DNA-directed RNA polymerase II subunit RPB1 (RPO21) in Saccharomyces cerevisiae

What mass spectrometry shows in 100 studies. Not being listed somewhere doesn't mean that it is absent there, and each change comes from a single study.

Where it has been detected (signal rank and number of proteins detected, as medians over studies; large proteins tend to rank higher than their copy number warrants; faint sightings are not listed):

cultured cells; rank 480 of 3000 (86 studies, middle half 340 to 710)
colonies; rank 760 of 2500 (1 study)
meiotic cells; rank 790 of 2600 (1 study)

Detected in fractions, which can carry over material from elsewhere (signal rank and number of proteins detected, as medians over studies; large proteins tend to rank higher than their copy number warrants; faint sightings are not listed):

cultured cells, chromatin; rank 48 of 4300 (2 studies, 40 to 55)
cultured cells, carbonate-washed membranes; rank 140 of 2900 (1 study)
cultured cells, ER membranes, Rtn1 immunoisolation; rank 170 of 2300 (1 study)
cultured cells, crude membranes; rank 270 of 3500 (1 study)
cultured cells, ER membranes, Elo3 immunoisolation; rank 240 of 2100 (1 study)
cultured cells, vacuoles; rank 210 of 1200 (2 studies, 200 to 220)
cultured cells, nucleus; rank 400 of 3400 (2 studies, 130 to 670)
cultured cells, vacuolar membrane; rank 360 of 2600 (1 study)
cultured cells, insoluble fraction; rank 440 of 3000 (2 studies, 370 to 520)
cultured cells, soluble fraction; rank 470 of 2700 (3 studies, 390 to 570)
cultured cells, cytosol; rank 660 of 2600 (1 study)
cultured cells, 1,000 g pellet; rank 920 of 3900 (1 study)
cultured cells, 3,000 g pellet; rank 1200 of 3900 (1 study)

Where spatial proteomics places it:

nucleus; yeast cells

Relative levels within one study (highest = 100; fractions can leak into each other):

fractions of cultured cells: whole 100, carbonate-washed membranes 74, ER membranes, Rtn1 immunoisolation 63, crude membranes 48
fractions of cultured cells: 100 kDa filter retentate 100
fractions of cultured cells: 1,000 g pellet 100, cytosol 100, 3,000 g pellet 83, 6,000 g pellet 47, down to 12,000 g pellet 38

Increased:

soluble fraction of Saccharomyces cerevisiae cultures | 37 °C for 30 min then recovery at 25 °C vs 25 °C | 1.6-fold (n=3)
Saccharomyces cerevisiae cells | Hsf1 depletion with Msn2/Msn4 deletion vs wild type, at 37 °C for 60 min | 1.8-fold (n=3)
sucrose gradient fractions of formaldehyde-crosslinked cytoplasmic extracts from Saccharomyces cerevisiae BY4741 cells | 10 mM 3-AT (15 min) vs untreated, monosome fraction | 7.3-fold (n=4)

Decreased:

BY4741 yeast cells | NatB catalytic subunit (naa20) knockout vs wild type, both in synthetic complete medium at 30 °C | 1.6-fold (n=4)
chromatin fraction of alpha-factor G1-arrested Saccharomyces cerevisiae cells | Zeocin vs untreated, in wild-type cells | 2.1-fold (n=3)
ymr1∆ inp53∆ mutant Saccharomyces cerevisiae cells | tryptophan-lacking vs tryptophan-containing medium, both in hydroxyurea | 1.6-fold (n=3)

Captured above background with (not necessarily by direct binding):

affinity purifications of Sgo1-6His-3Flag from Saccharomyces cerevisiae cells arrested in benomyl vs affinity purifications from Saccharomyces cerevisiae cells arrested in benomyl | Sgo1-6His-3Flag pull-down vs untagged control | quantified only in wild-type Sgo1 (n=3)
anti-GFP pull-downs from Saccharomyces cerevisiae cells | GFP-Psf2 pull-down vs untagged control, S phase | 8.9-fold (n=3)
anti-GFP pull-downs from Saccharomyces cerevisiae cells | GFP-Psf2 pull-down vs untagged control, hydroxyurea-arrested S phase | 3.7-fold (n=3)
FTP affinity purifications from Saccharomyces cerevisiae cells | wild-type uS5-FTP pull-down vs FTP alone | quantified only in uS5 wild type (n=4)
anti-EWSR1 immunoprecipitates from Saccharomyces cerevisiae cells | EWS::FLI1-expressing cells vs empty plasmid cells, anti-EWSR1 pull-down | 7.6-fold (n=3)